## Protein abundance in surface-attached Escherichia coli W3110 cells grown in tryptone broth (rows 1–441 of 1767)

Escherichia coli K-12 strain W3110, a standard model for biofilm formation, was grown without shaking at 30 °C in tryptone broth, a temperature that favours biofilm formation. After planktonic cells were removed, the cells attached to the plastic surface were scraped off and lysed, and their proteins were measured by label-free mass spectrometry. These untreated cells served as the reference for drugs that block biofilm formation, several of them by repressing curli, the main protein fibre of the E. coli biofilm matrix.

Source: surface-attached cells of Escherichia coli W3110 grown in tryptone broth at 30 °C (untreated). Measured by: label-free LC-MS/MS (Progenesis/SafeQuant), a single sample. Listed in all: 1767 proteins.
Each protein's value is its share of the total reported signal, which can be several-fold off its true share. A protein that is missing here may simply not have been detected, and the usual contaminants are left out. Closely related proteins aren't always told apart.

ompA (Outer membrane protein A) — 54000 ppm
tufA (Elongation factor Tu 1) — 51000 ppm
oppA (Periplasmic oligopeptide-binding protein OppA) — 37000 ppm
aceA (Isocitrate lyase) — 30000 ppm
tnaA (Tryptophanase) — 25000 ppm
ompC (Outer membrane porin C) — 20000 ppm
aldA (Lactaldehyde dehydrogenase) — 14000 ppm
eno (Enolase) — 14000 ppm
gapA (Glyceraldehyde-3-phosphate dehydrogenase A) — 13000 ppm
dppA (Dipeptide-binding protein) — 13000 ppm
fusA (Elongation factor G) — 12000 ppm
dps (DNA protection during starvation protein) — 9600 ppm
ompF (Outer membrane porin F) — 7900 ppm
rpsA (Small ribosomal subunit protein bS1) — 7700 ppm
atpD (ATP synthase subunit beta) — 7600 ppm
pflB (Formate acetyltransferase 1) — 7100 ppm
mdh (Malate dehydrogenase) — 6900 ppm
pgk (Phosphoglycerate kinase) — 6900 ppm
groEL (Chaperonin GroEL) — 6500 ppm
atpA (ATP synthase subunit alpha) — 6500 ppm
adhE (Bifunctional aldehyde-alcohol dehydrogenase AdhE) — 6400 ppm
gatZ (D-tagatose-1,6-bisphosphate aldolase subunit GatZ) — 6100 ppm
acs (Acetyl-coenzyme A synthetase) — 5900 ppm
osmY (Osmotically-inducible protein Y) — 5700 ppm
tig (Trigger factor) — 5700 ppm
patD (Gamma-aminobutyraldehyde dehydrogenase) — 5500 ppm
cspC (Cold shock-like protein CspC) — 5400 ppm
mglB (D-galactose/methyl-galactoside binding periplasmic protein MglB) — 5300 ppm
tsf (Elongation factor Ts) — 5200 ppm
crr (PTS system glucose-specific EIIA component) — 5000 ppm
ahpC (Alkyl hydroperoxide reductase C) — 4900 ppm
dnaK (Chaperone protein DnaK) — 4700 ppm
acnB (Aconitate hydratase B) — 4700 ppm
rpoC (DNA-directed RNA polymerase subunit beta') — 4700 ppm
kbp (Potassium binding protein Kbp) — 4600 ppm
rplF (Large ribosomal subunit protein uL6) — 4600 ppm
rpsE (Small ribosomal subunit protein uS5) — 4600 ppm
rplL (Large ribosomal subunit protein bL12) — 4500 ppm
pykF (Pyruvate kinase I) — 4500 ppm
sodA (Superoxide dismutase [Mn]) — 4500 ppm
hns (DNA-binding protein H-NS) — 4200 ppm
aldB (Aldehyde dehydrogenase B) — 4200 ppm
aceB (Malate synthase A) — 4100 ppm
aceE (Pyruvate dehydrogenase E1 component) — 4000 ppm
rpsB (Small ribosomal subunit protein uS2) — 4000 ppm
rpoB (DNA-directed RNA polymerase subunit beta) — 3900 ppm
osmC (Peroxiredoxin OsmC) — 3900 ppm
rplB (Large ribosomal subunit protein uL2) — 3900 ppm
icd (Isocitrate dehydrogenase [NADP]) — 3800 ppm
gpmA (2,3-bisphosphoglycerate-dependent phosphoglycerate mutase) — 3800 ppm
fliC (Flagellin) — 3800 ppm
fbaA (Fructose-bisphosphate aldolase class 2) — 3800 ppm
pckA (Phosphoenolpyruvate carboxykinase (ATP)) — 3700 ppm
rpsC (Small ribosomal subunit protein uS3) — 3700 ppm
rbsB (Ribose import binding protein RbsB) — 3600 ppm
astC (Succinylornithine transaminase) — 3600 ppm
acpP (Acyl carrier protein) — 3600 ppm
purA (Adenylosuccinate synthetase) — 3500 ppm
flu (Antigen 43) — 3500 ppm
fabB (3-oxoacyl-[acyl-carrier-protein] synthase 1) — 3500 ppm
rplE (Large ribosomal subunit protein uL5) — 3500 ppm
rplI (Large ribosomal subunit protein bL9) — 3400 ppm
yahO (Uncharacterized protein YahO) — 3300 ppm
katE (Catalase HPII) — 3300 ppm
rplA (Large ribosomal subunit protein uL1) — 3300 ppm
rpsD (Small ribosomal subunit protein uS4) — 3300 ppm
lpp (Major outer membrane lipoprotein Lpp) — 3200 ppm
rplJ (Large ribosomal subunit protein uL10) — 3200 ppm
sucC (Succinate--CoA ligase [ADP-forming] subunit beta) — 3200 ppm
lpdA (Dihydrolipoyl dehydrogenase) — 3100 ppm
prpD (2-methylcitrate dehydratase) — 3100 ppm
pnp (Polyribonucleotide nucleotidyltransferase) — 3100 ppm
rplC (Large ribosomal subunit protein uL3) — 3000 ppm
tpiA (Triosephosphate isomerase) — 3000 ppm
rpoA (DNA-directed RNA polymerase subunit alpha) — 2900 ppm
gltA (Citrate synthase) — 2800 ppm
pheT (Phenylalanine--tRNA ligase beta subunit) — 2700 ppm
wrbA (NAD(P)H dehydrogenase (quinone)) — 2700 ppm
sucD (Succinate--CoA ligase [ADP-forming] subunit alpha) — 2700 ppm
gabT (4-aminobutyrate aminotransferase GabT) — 2700 ppm
osmE (Osmotically-inducible putative lipoprotein OsmE) — 2700 ppm
cysK (Cysteine synthase A) — 2600 ppm
rpsG (Small ribosomal subunit protein uS7) — 2600 ppm
prpC (2-methylcitrate synthase) — 2500 ppm
gnd (6-phosphogluconate dehydrogenase, decarboxylating) — 2500 ppm
yahK (Aldehyde reductase YahK) — 2500 ppm
rpsJ (Small ribosomal subunit protein uS10) — 2400 ppm
aspA (Aspartate ammonia-lyase) — 2400 ppm
rplM (Large ribosomal subunit protein uL13) — 2400 ppm
ptsI (Phosphoenolpyruvate-protein phosphotransferase) — 2400 ppm
rpsK (Small ribosomal subunit protein uS11) — 2400 ppm
adhP (Alcohol dehydrogenase, propanol-preferring) — 2400 ppm
glyA (Serine hydroxymethyltransferase) — 2400 ppm
slyB (Outer membrane lipoprotein SlyB) — 2300 ppm
pyrB (Aspartate carbamoyltransferase catalytic subunit) — 2300 ppm
yeaG (Serine/threonine kinase YeaG) — 2300 ppm
gcvP (Glycine dehydrogenase (decarboxylating)) — 2200 ppm
rpsF (Small ribosomal subunit protein bS6) — 2200 ppm
deoD (Purine nucleoside phosphorylase DeoD-type) — 2100 ppm
fbaB (Fructose-bisphosphate aldolase class 1) — 2100 ppm
rplK (Large ribosomal subunit protein uL11) — 2100 ppm
rplV (Large ribosomal subunit protein uL22) — 2100 ppm
talB (Transaldolase B) — 2100 ppm
deoB (Phosphopentomutase) — 2100 ppm
rplD (Large ribosomal subunit protein uL4) — 2100 ppm
maeB (NADP-dependent malic enzyme) — 2000 ppm
glnH (Glutamine-binding periplasmic protein) — 2000 ppm
argT (Lysine/arginine/ornithine-binding periplasmic protein) — 2000 ppm
aceF (Dihydrolipoyllysine-residue acetyltransferase component of pyruvate dehydrogenase complex) — 2000 ppm
ydcS (Bifunctional polyhydroxybutyrate synthase / ABC transporter periplasmic binding protein) — 2000 ppm
ompX (Outer membrane protein X) — 1900 ppm
putA (Bifunctional protein PutA) — 1900 ppm
groES (Co-chaperonin GroES) — 1900 ppm
hupA (DNA-binding protein HU-alpha) — 1900 ppm
gatY (D-tagatose-1,6-bisphosphate aldolase subunit GatY) — 1900 ppm
ptsH (Phosphocarrier protein HPr) — 1900 ppm
ybgS (Uncharacterized protein YbgS) — 1900 ppm
rplY (Large ribosomal subunit protein bL25) — 1800 ppm
ndk (Nucleoside diphosphate kinase) — 1800 ppm
ettA (Energy-dependent translational throttle protein EttA) — 1800 ppm
pal (Peptidoglycan-associated lipoprotein) — 1800 ppm
pgl (6-phosphogluconolactonase) — 1800 ppm
sucB (Dihydrolipoyllysine-residue succinyltransferase component of 2-oxoglutarate dehydrogenase complex) — 1800 ppm
tabA (Toxin-antitoxin biofilm protein TabA) — 1700 ppm
tpx (Thiol peroxidase) — 1700 ppm
rplS (Large ribosomal subunit protein bL19) — 1700 ppm
ybaY (Uncharacterized lipoprotein YbaY) — 1700 ppm
prpB (2-methylisocitrate lyase) — 1700 ppm
slyD (FKBP-type peptidyl-prolyl cis-trans isomerase SlyD) — 1700 ppm
rplN (Large ribosomal subunit protein uL14) — 1700 ppm
sdhA (Succinate dehydrogenase flavoprotein subunit) — 1700 ppm
sucA (2-oxoglutarate dehydrogenase E1 component) — 1600 ppm
udp (Uridine phosphorylase) — 1600 ppm
gatB (PTS system galactitol-specific EIIB component) — 1600 ppm
malE (Maltose/maltodextrin-binding periplasmic protein) — 1600 ppm
gcvT (Aminomethyltransferase) — 1600 ppm
fabI (Enoyl-[acyl-carrier-protein] reductase [NADH] FabI) — 1600 ppm
infB (Translation initiation factor IF-2) — 1600 ppm
aspC (Aspartate aminotransferase) — 1500 ppm
gatA (PTS system galactitol-specific EIIA component) — 1500 ppm
tktA (Transketolase 1) — 1500 ppm
rpsI (Small ribosomal subunit protein uS9) — 1500 ppm
rplX (Large ribosomal subunit protein uL24) — 1500 ppm
pepN (Aminopeptidase N) — 1500 ppm
adk (Adenylate kinase) — 1500 ppm
guaB (Inosine-5'-monophosphate dehydrogenase) — 1500 ppm
arcA (Aerobic respiration control protein ArcA) — 1400 ppm
rpsL (Small ribosomal subunit protein uS12) — 1400 ppm
rpsS (Small ribosomal subunit protein uS19) — 1400 ppm
ydgA (Protein YdgA) — 1400 ppm
cspE (Cold shock-like protein CspE) — 1400 ppm
rplR (Large ribosomal subunit protein uL18) — 1400 ppm
ridA (2-iminobutanoate/2-iminopropanoate deaminase) — 1400 ppm
bamA (Outer membrane protein assembly factor BamA) — 1400 ppm
ackA (Acetate kinase) — 1400 ppm
rpsH (Small ribosomal subunit protein uS8) — 1400 ppm
rpsO (Small ribosomal subunit protein uS15) — 1300 ppm
pgi (Glucose-6-phosphate isomerase) — 1300 ppm
gabD (Succinate-semialdehyde dehydrogenase [NADP(+)] GabD) — 1300 ppm
fabA (3-hydroxydecanoyl-[acyl-carrier-protein] dehydratase) — 1300 ppm
rpsM (Small ribosomal subunit protein uS13) — 1300 ppm
fadL (Long-chain fatty acid transport protein) — 1300 ppm
trxA (Thioredoxin 1) — 1300 ppm
rplO (Large ribosomal subunit protein uL15) — 1300 ppm
acnA (Aconitate hydratase A) — 1300 ppm
katG (Catalase-peroxidase) — 1300 ppm
rpmE (Large ribosomal subunit protein bL31) — 1200 ppm
ppsA (Phosphoenolpyruvate synthase) — 1200 ppm
tktB (Transketolase 2) — 1200 ppm
rplQ (Large ribosomal subunit protein bL17) — 1200 ppm
tcyJ (L-cystine-binding protein TcyJ) — 1200 ppm
serS (Serine--tRNA ligase) — 1200 ppm
glyS (Glycine--tRNA ligase beta subunit) — 1100 ppm
glpK (Glycerol kinase) — 1100 ppm
pta (Phosphate acetyltransferase) — 1100 ppm
fkpA (FKBP-type peptidyl-prolyl cis-trans isomerase FkpA) — 1100 ppm
ygdI (Uncharacterized lipoprotein YgdI) — 1100 ppm
pyrI (Aspartate carbamoyltransferase regulatory chain) — 1100 ppm
atpF (ATP synthase subunit b) — 1100 ppm
hdeA (Acid stress chaperone HdeA) — 1100 ppm
ppa (Inorganic pyrophosphatase) — 1100 ppm
frr (Ribosome-recycling factor) — 1100 ppm
nusA (Transcription termination/antitermination protein NusA) — 1100 ppm
yqjD (Uncharacterized protein YqjD) — 1100 ppm
rpsQ (Small ribosomal subunit protein uS17) — 1100 ppm
glaH (Glutarate 2-hydroxylase) — 1100 ppm
recA (Protein RecA) — 1100 ppm
purL (Phosphoribosylformylglycinamidine synthase) — 1000 ppm
frdA (Fumarate reductase flavoprotein subunit) — 1000 ppm
deoC (Deoxyribose-phosphate aldolase) — 1000 ppm
agp (Glucose-1-phosphatase) — 1000 ppm
fabG (3-oxoacyl-[acyl-carrier-protein] reductase FabG) — 1000 ppm
tolC (Outer membrane protein TolC) — 1000 ppm
yncE (Uncharacterized protein YncE) — 1000 ppm
prs (Ribose-phosphate pyrophosphokinase) — 1000 ppm
rplU (Large ribosomal subunit protein bL21) — 990 ppm
btuE (Thioredoxin/glutathione peroxidase BtuE) — 980 ppm
yaeH (UPF0325 protein YaeH) — 960 ppm
ftsZ (Cell division protein FtsZ) — 950 ppm
gltX (Glutamate--tRNA ligase) — 950 ppm
ftsH (ATP-dependent zinc metalloprotease FtsH) — 950 ppm
pykA (Pyruvate kinase II) — 930 ppm
rpsT (Small ribosomal subunit protein bS20) — 930 ppm
artI (Putative ABC transporter arginine-binding protein 2) — 930 ppm
sthA (Soluble pyridine nucleotide transhydrogenase) — 920 ppm
infC (Translation initiation factor IF-3) — 920 ppm
bfr (Bacterioferritin) — 910 ppm
leuS (Leucine--tRNA ligase) — 900 ppm
nuoG (NADH-quinone oxidoreductase subunit G) — 890 ppm
guaA (GMP synthase [glutamine-hydrolyzing]) — 890 ppm
proS (Proline--tRNA ligase) — 880 ppm
rpsP (Small ribosomal subunit protein bS16) — 880 ppm
hldD (ADP-L-glycero-D-manno-heptose-6-epimerase) — 880 ppm
pheS (Phenylalanine--tRNA ligase alpha subunit) — 880 ppm
ycaC (Probable hydrolase YcaC) — 860 ppm
fdoG (Formate dehydrogenase-O major subunit) — 860 ppm
glnA (Glutamine synthetase) — 860 ppm
ileS (Isoleucine--tRNA ligase) — 850 ppm
acrA (Multidrug efflux pump subunit AcrA) — 850 ppm
rho (Transcription termination factor Rho) — 850 ppm
msyB (Acidic protein MsyB) — 840 ppm
cyoA (Cytochrome bo(3) ubiquinol oxidase subunit 2) — 840 ppm
thrS (Threonine--tRNA ligase) — 840 ppm
pepD (Cytosol non-specific dipeptidase) — 840 ppm
alaS (Alanine--tRNA ligase) — 830 ppm
rpsR (Small ribosomal subunit protein bS18) — 820 ppm
rpsN (Small ribosomal subunit protein uS14) — 810 ppm
hflK (Modulator of FtsH protease HflK) — 810 ppm
gadB (Glutamate decarboxylase beta) — 800 ppm
metQ (D-methionine-binding lipoprotein MetQ) — 790 ppm
ugpB (sn-glycerol-3-phosphate-binding periplasmic protein UgpB) — 780 ppm
rpsU (Small ribosomal subunit protein bS21) — 780 ppm
glcB (Malate synthase G) — 770 ppm
fldA (Flavodoxin 1) — 770 ppm
mreB (Cell shape-determining protein MreB) — 760 ppm
rne (Ribonuclease E) — 760 ppm
sspA (Stringent starvation protein A) — 760 ppm
kbl (2-amino-3-ketobutyrate coenzyme A ligase) — 750 ppm
skp (Chaperone protein Skp) — 750 ppm
minD (Septum site-determining protein MinD) — 740 ppm
upp (Uracil phosphoribosyltransferase) — 740 ppm
oppF (Oligopeptide transport ATP-binding protein OppF) — 730 ppm
potD (Spermidine/putrescine-binding periplasmic protein) — 730 ppm
pgm (Phosphoglucomutase) — 730 ppm
rpmF (Large ribosomal subunit protein bL32) — 730 ppm
pepB (Peptidase B) — 710 ppm
lysS (Lysine--tRNA ligase) — 710 ppm
fumA (Fumarate hydratase class I, aerobic) — 710 ppm
clpB (Chaperone protein ClpB) — 710 ppm
rpmD (Large ribosomal subunit protein uL30) — 700 ppm
ydcL (Uncharacterized lipoprotein YdcL) — 700 ppm
typA (GTP-binding protein TypA/BipA) — 700 ppm
degP (Periplasmic serine endoprotease DegP) — 700 ppm
clpP (ATP-dependent Clp protease proteolytic subunit) — 700 ppm
nrfA (Cytochrome c-552) — 700 ppm
purB (Adenylosuccinate lyase) — 690 ppm
glmS (Glutamine--fructose-6-phosphate aminotransferase [isomerizing]) — 690 ppm
hslU (ATP-dependent protease ATPase subunit HslU) — 680 ppm
galF (UTP--glucose-1-phosphate uridylyltransferase) — 680 ppm
atpC (ATP synthase epsilon chain) — 670 ppm
fadB (Fatty acid oxidation complex subunit alpha) — 670 ppm
fumC (Fumarate hydratase class II) — 670 ppm
ygiW (Protein YgiW) — 660 ppm
rpoD (RNA polymerase sigma factor RpoD) — 660 ppm
treA (Periplasmic trehalase) — 650 ppm
uspG (Universal stress protein UP12) — 650 ppm
speB (Agmatinase) — 650 ppm
valS (Valine--tRNA ligase) — 650 ppm
asnS (Asparagine--tRNA ligase) — 650 ppm
ppiB (Peptidyl-prolyl cis-trans isomerase B) — 640 ppm
manX (PTS system mannose-specific EIIAB component) — 640 ppm
oppD (Oligopeptide transport ATP-binding protein OppD) — 640 ppm
mtlA (PTS system mannitol-specific EIICBA component) — 640 ppm
pyrG (CTP synthase) — 640 ppm
uspF (Universal stress protein F) — 640 ppm
secA (Protein translocase subunit SecA) — 640 ppm
fabD (Malonyl CoA-acyl carrier protein transacylase) — 630 ppm
pfkA (ATP-dependent 6-phosphofructokinase isozyme 1) — 630 ppm
ggt (Glutathione hydrolase proenzyme) — 630 ppm
asd (Aspartate-semialdehyde dehydrogenase) — 630 ppm
fklB (FKBP-type 22 kDa peptidyl-prolyl cis-trans isomerase) — 620 ppm
degQ (Periplasmic pH-dependent serine endoprotease DegQ) — 620 ppm
grxB (Glutaredoxin 2) — 620 ppm
gltI (Glutamate/aspartate import solute-binding protein) — 620 ppm
hchA (Protein/nucleic acid deglycase 1) — 610 ppm
uspA (Universal stress protein A) — 610 ppm
nuoC (NADH-quinone oxidoreductase subunit C/D) — 610 ppm
talA (Transaldolase A) — 610 ppm
purC (Phosphoribosylaminoimidazole-succinocarboxamide synthase) — 610 ppm
atpG (ATP synthase gamma chain) — 600 ppm
lon (Lon protease) — 600 ppm
aspS (Aspartate--tRNA ligase) — 600 ppm
rpmA (Large ribosomal subunit protein bL27) — 590 ppm
pyrC (Dihydroorotase) — 590 ppm
ppiD (Periplasmic chaperone PpiD) — 580 ppm
accA (Acetyl-coenzyme A carboxylase carboxyl transferase subunit alpha) — 580 ppm
zapB (Cell division protein ZapB) — 580 ppm
prpE (Propionate--CoA ligase) — 580 ppm
nusG (Transcription termination/antitermination protein NusG) — 580 ppm
gyrB (DNA gyrase subunit B) — 580 ppm
poxB (Pyruvate dehydrogenase [ubiquinone]) — 580 ppm
purH (Bifunctional purine biosynthesis protein PurH) — 570 ppm
rplP (Large ribosomal subunit protein uL16) — 570 ppm
gyrA (DNA gyrase subunit A) — 560 ppm
acuI (Probable acrylyl-CoA reductase AcuI) — 560 ppm
elaB (Protein ElaB) — 550 ppm
yccJ (Uncharacterized protein YccJ) — 550 ppm
carB (Carbamoyl phosphate synthase large chain) — 550 ppm
topA (DNA topoisomerase 1) — 550 ppm
zapG (Z-ring associated protein G) — 550 ppm
bamC (Outer membrane protein assembly factor BamC) — 550 ppm
kdsA (2-dehydro-3-deoxyphosphooctonate aldolase) — 550 ppm
ansB (L-asparaginase 2) — 540 ppm
dkgA (Methylglyoxal reductase DkgA) — 540 ppm
ompR (DNA-binding dual transcriptional regulator OmpR) — 540 ppm
ydgH (Protein YdgH) — 540 ppm
iscS (Cysteine desulfurase IscS) — 530 ppm
crp (DNA-binding transcriptional dual regulator CRP) — 530 ppm
yegP (UPF0339 protein YegP) — 520 ppm
hupB (DNA-binding protein HU-beta) — 520 ppm
prlC (Oligopeptidase A) — 520 ppm
ihfB (Integration host factor subunit beta) — 520 ppm
pepQ (Xaa-Pro dipeptidase) — 510 ppm
accC (Biotin carboxylase) — 510 ppm
rpoZ (DNA-directed RNA polymerase subunit omega) — 510 ppm
dadA (D-amino acid dehydrogenase) — 510 ppm
lptD (LPS-assembly protein LptD) — 510 ppm
ygeY (Uncharacterized protein YgeY) — 510 ppm
yajQ (Nucleotide-binding protein YajQ) — 510 ppm
tolB (Tol-Pal system protein TolB) — 510 ppm
fur (Ferric uptake regulation protein) — 510 ppm
nuoF (NADH-quinone oxidoreductase subunit F) — 500 ppm
galU (UTP--glucose-1-phosphate uridylyltransferase) — 500 ppm
uspE (Universal stress protein E) — 500 ppm
glmM (Phosphoglucosamine mutase) — 500 ppm
grpE (Protein GrpE) — 500 ppm
nrdA (Ribonucleoside-diphosphate reductase 1 subunit alpha) — 490 ppm
htpG (Chaperone protein HtpG) — 490 ppm
metG (Methionine--tRNA ligase) — 490 ppm
fabF (3-oxoacyl-[acyl-carrier-protein] synthase 2) — 490 ppm
hflC (Modulator of FtsH protease HflC) — 490 ppm
surA (Chaperone SurA) — 490 ppm
ychF (Ribosome-binding ATPase YchF) — 490 ppm
rpmB (Large ribosomal subunit protein bL28) — 480 ppm
yajC (Sec translocon accessory complex subunit YajC) — 480 ppm
dacC (D-alanyl-D-alanine carboxypeptidase DacC) — 480 ppm
grcA (Autonomous glycyl radical cofactor) — 480 ppm
yggE (Uncharacterized protein YggE) — 470 ppm
astD (N-succinylglutamate 5-semialdehyde dehydrogenase) — 470 ppm
ybjP (Uncharacterized lipoprotein YbjP) — 470 ppm
ygeW (Putative carbamoyltransferase YgeW) — 460 ppm
nadE (NH(3)-dependent NAD(+) synthetase) — 460 ppm
pmbA (Metalloprotease PmbA) — 450 ppm
osmB (Osmotically-inducible lipoprotein B) — 450 ppm
dapD (2,3,4,5-tetrahydropyridine-2,6-dicarboxylate N-succinyltransferase) — 450 ppm
maoP (Macrodomain Ori protein) — 450 ppm
dksA (RNA polymerase-binding transcription factor DksA) — 440 ppm
bamB (Outer membrane protein assembly factor BamB) — 440 ppm
grxC (Glutaredoxin 3) — 430 ppm
ppc (Phosphoenolpyruvate carboxylase) — 430 ppm
tdh (L-threonine 3-dehydrogenase) — 430 ppm
efp (Elongation factor P) — 430 ppm
ygfK (Putative oxidoreductase YgfK) — 430 ppm
pepT (Peptidase T) — 430 ppm
pepA (Cytosol aminopeptidase) — 430 ppm
sdhB (Succinate dehydrogenase iron-sulfur subunit) — 430 ppm
yghU (Disulfide-bond oxidoreductase YghU) — 420 ppm
cydA (Cytochrome bd-I ubiquinol oxidase subunit 1) — 420 ppm
hdhA (7alpha-hydroxysteroid dehydrogenase) — 420 ppm
pfkB (ATP-dependent 6-phosphofructokinase isozyme 2) — 410 ppm
rpmG (Large ribosomal subunit protein bL33) — 410 ppm
speA (Biosynthetic arginine decarboxylase) — 400 ppm
fabH (Beta-ketoacyl-[acyl-carrier-protein] synthase III) — 400 ppm
ahpF (Alkyl hydroperoxide reductase subunit F) — 400 ppm
bcp (Peroxiredoxin Bcp) — 400 ppm
potF (Putrescine-binding periplasmic protein PotF) — 400 ppm
gor (Glutathione reductase) — 390 ppm
mdoG (Glucans biosynthesis protein G) — 390 ppm
serC (Phosphoserine aminotransferase) — 390 ppm
greA (Transcription elongation factor GreA) — 390 ppm
yjbJ (UPF0337 protein YjbJ) — 390 ppm
ygfZ (tRNA-modifying protein YgfZ) — 380 ppm
nagB (Glucosamine-6-phosphate deaminase) — 380 ppm
gpmI (2,3-bisphosphoglycerate-independent phosphoglycerate mutase) — 380 ppm
ybeZ (PhoH-like protein) — 380 ppm
dcrB (Inner membrane lipoprotein DcrB) — 380 ppm
nfuA (Fe/S biogenesis protein NfuA) — 380 ppm
ihfA (Integration host factor subunit alpha) — 380 ppm
eco (Ecotin) — 380 ppm
accD (Acetyl-coenzyme A carboxylase carboxyl transferase subunit beta) — 370 ppm
hemX (Protein HemX) — 370 ppm
malM (Maltose operon periplasmic protein) — 370 ppm
gatD (Galactitol 1-phosphate 5-dehydrogenase) — 370 ppm
csgF (Curli production assembly/transport component CsgF) — 370 ppm
phoP (Transcriptional regulatory protein PhoP) — 370 ppm
yidC (Membrane protein insertase YidC) — 370 ppm
lysU (Lysine--tRNA ligase, heat inducible) — 370 ppm
dadX (Alanine racemase, catabolic) — 370 ppm
ybgI (GTP cyclohydrolase 1 type 2 homolog) — 370 ppm
ydfG (NADP-dependent 3-hydroxy acid dehydrogenase YdfG) — 360 ppm
clpA (ATP-dependent Clp protease ATP-binding subunit ClpA) — 360 ppm
glgC (Glucose-1-phosphate adenylyltransferase) — 360 ppm
sra (Stationary-phase-induced ribosome-associated protein) — 360 ppm
cyoB (Cytochrome bo(3) ubiquinol oxidase subunit 1) — 360 ppm
glnS (Glutamine--tRNA ligase) — 360 ppm
selD (Selenide, water dikinase) — 360 ppm
dapA (4-hydroxy-tetrahydrodipicolinate synthase) — 360 ppm
map (Methionine aminopeptidase) — 360 ppm
malP (Maltodextrin phosphorylase) — 360 ppm
torA (Trimethylamine-N-oxide reductase 1) — 360 ppm
prfB (Peptide chain release factor RF2) — 350 ppm
sseA (3-mercaptopyruvate sulfurtransferase) — 350 ppm
secB (Protein-export protein SecB) — 350 ppm
yceF (7-methyl-GTP pyrophosphatase) — 350 ppm
csgA (Major curlin subunit) — 350 ppm
damX (Cell division protein DamX) — 350 ppm
panB (3-methyl-2-oxobutanoate hydroxymethyltransferase) — 340 ppm
glyQ (Glycine--tRNA ligase alpha subunit) — 340 ppm
fiu (Catecholate siderophore receptor Fiu) — 340 ppm
ssb (Single-stranded DNA-binding protein) — 340 ppm
nagE (PTS system N-acetylglucosamine-specific EIICBA component) — 340 ppm
gstA (Glutathione S-transferase GstA) — 340 ppm
fadA (3-ketoacyl-CoA thiolase FadA) — 340 ppm
hemL (Glutamate-1-semialdehyde 2,1-aminomutase) — 330 ppm
zwf (Glucose-6-phosphate 1-dehydrogenase) — 330 ppm
ygaM (Uncharacterized protein YgaM) — 330 ppm
yhjG (AsmA family protein YhjG) — 330 ppm
rpmC (Large ribosomal subunit protein uL29) — 330 ppm
ytfQ (Galactofuranose-binding protein YtfQ) — 330 ppm
infA (Translation initiation factor IF-1) — 320 ppm
atpH (ATP synthase subunit delta) — 320 ppm
hisS (Histidine--tRNA ligase) — 320 ppm
polA (DNA polymerase I) — 320 ppm
eda (KHG/KDPG aldolase) — 320 ppm
dacA (D-alanyl-D-alanine carboxypeptidase DacA) — 320 ppm
dld (Quinone-dependent D-lactate dehydrogenase) — 320 ppm
tdcE (PFL-like enzyme TdcE) — 320 ppm
cadA (Inducible lysine decarboxylase) — 320 ppm
fepA (Ferrienterobactin receptor) — 320 ppm
cirA (Colicin I receptor) — 310 ppm
fabZ (3-hydroxyacyl-[acyl-carrier-protein] dehydratase FabZ) — 310 ppm

Outer membrane protein A and elongation factor Tu lead the list, followed by the periplasmic oligopeptide-binding protein OppA; the dipeptide-binding protein DppA also ranks high. Isocitrate lyase, malate synthase A, acetyl-CoA synthetase and tryptophanase rank high, which fits cells living on amino acids and peptides in tryptone broth rather than on sugar. Stress and stationary-phase proteins such as Dps, OsmY and OsmC are also prominent, and flagellin is detected. Values are each protein's share of the total measured intensity, not absolute amounts.